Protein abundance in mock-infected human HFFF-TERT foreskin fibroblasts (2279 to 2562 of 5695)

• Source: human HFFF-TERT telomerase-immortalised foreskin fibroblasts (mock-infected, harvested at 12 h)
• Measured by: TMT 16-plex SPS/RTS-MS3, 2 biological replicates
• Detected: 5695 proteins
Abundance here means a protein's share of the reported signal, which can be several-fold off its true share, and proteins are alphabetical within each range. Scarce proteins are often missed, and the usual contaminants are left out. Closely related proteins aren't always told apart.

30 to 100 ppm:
• AAMDC
• ACOT13
• ACOT2
• ACTBL2
• ACTR10
• ADAMTS1
• AFG3L2
• AGFG1
• AK3
• AKAP8L
• AKR1C2
• ALDH16A1
• ALG11
• ANAPC7
• ANKLE2
• ANTXR2
• ARAP1
• ARFGAP1
• ARHGEF7
• ARIH1
• ARMC6
• ARPC1A
• ASAH1
• ATG3
• ATL1
• ATOX1
• ATP5IF1
• ATP5MF
• ATP5PF
• ATRX
• AXL
• BCAS2
• BPTF
• C1orf198
• CAMK1D
• CC2D1A
• CCDC25
• CCDC50
• CCDC90B
• CD63
• CDK5
• CHD1
• CLPP
• CNOT3
• COG4
• COG6
• COL2A1
• COX6C
• CREBBP
• CTTNBP2NL
• CYRIB
• DCK
• DDAH2
• DDX10
• DDX20
• DDX41
• DDX54
• DDX56
• DES
• DHFR
• DIAPH2
• DLGAP5
• DNAJC11
• DNAJC2
• DNM1
• DNM3
• DYNLT1
• ECH1
• ECM1
• ELMO2
• EMC3
• EMG1
• EML1
• ENG
• EPN2
• ERGIC3
• ETFDH
• EWSR1
• EXOSC5
• EXOSC9
• FABP4
• FAHD2A
• FAM118B
• FBLIM1
• FBXL18
• FDFT1
• FIBP
• FN3KRP
• FNBP1
• FNTA
• GALE
• GAPVD1
• GGCT
• GIPC1
• GLUL
• GNB2
• GNG5
• GOLPH3
• GPATCH8
• GRB2
• GSK3B
• GTPBP10
• GULP1
• GYS1
• H2AC21
• HEBP2
• HEXA
• HIP1
• HMGN4
• HMMR
• HNRNPLL
• HSD17B11
• HSF1
• HSPA12A
• HTATIP2
• ICAM1
• JCAD
• JPT1
• KDM3B
• KDSR
• KIAA1217
• KIF14
• KIF1C
• KLC2
• LACTB
• LANCL1
• LARP6
• LIG1
• LIMK2
• LRRC40
• LRRC57
• LRSAM1
• LSG1
• LSM14A
• LSM6
• LSM7
• LYAR
• LYPLA1
• MACROH2A2
• MAIP1
• MAP7D3
• MAVS
• MDC1
• ME2
• MED17
• MGST1
• MICAL3
• MMAB
• MOCS2
• MRPL28
• MRPL33
• MRPS22
• MRPS25
• MRPS9
• MSH3
• MTCL1
• MTOR
• MYCBP
• NAA25
• NAA35
• NBN
• NCLN
• NDUFB10
• NEDD1
• NEMF
• NF1
• NFKB2
• NHERF1
• NSD2
• NT5DC1
• NUDCD3
• NUP214
• OSBPL3
• PAIP1
• PANK4
• PATL1
• PCNT
• PGRMC1
• PHIP
• PHLDB2
• PIGS
• PIK3C2A
• PIK3R4
• PIR
• PLAA
• POLR1F
• POLR2G
• POLR2J
• PPIE
• PPIL4
• PPIP5K2
• PPM1F
• PPP1R9B
• PPP2CB
• PREPL
• PRKAR1B
• PRSS23
• PSIP1
• PTK2
• PURA
• PURB
• PXK
• QDPR
• RAB27A
• RAB27B
• RAB5B
• RAPGEF6
• RARS2
• RBMS2
• RCN3
• RFC3
• RHOT2
• RP2
• RPL37A
• RRAS
• RRM2
• RRP1B
• SAR1B
• SASH1
• SBF1
• SCAF4
• SCRN3
• SCYL2
• SDF2
• SEC11A
• SH2D4A
• SH3PXD2B
• SHMT1
• SIN3B
• SLC25A11
• SLTM
• SMAP2
• SNX17
• SNX18
• SQLE
• SRGAP1
• SRSF2
• SRSF6
• STAT5A
• STK25
• STRN
• STX7
• SUGP1
• TACC1
• TCP11L1
• TEX2
• TFIP11
• THOC3
• TIA1
• TIMP3
• TNPO2
• TNPO3
• TOMM40
• TP53I3
• TP53RK
• TRIM3
• TRIM32
• TRIP10
• TTC4
• TXN2
• UBA7
• UBASH3B
• UBE4A
• UBQLN2
• UBXN4
• UBXN6
• UFC1
• USP48
• UTP11
• UTP6
• VASN
• VCPIP1
• VPS26B
• VPS33A
• VPS33B
• WASHC5
• WDR5
• XPO4
• XPO7
• XRCC4
• ZC3H4
• ZNF207
• ZYG11B
• ZZEF1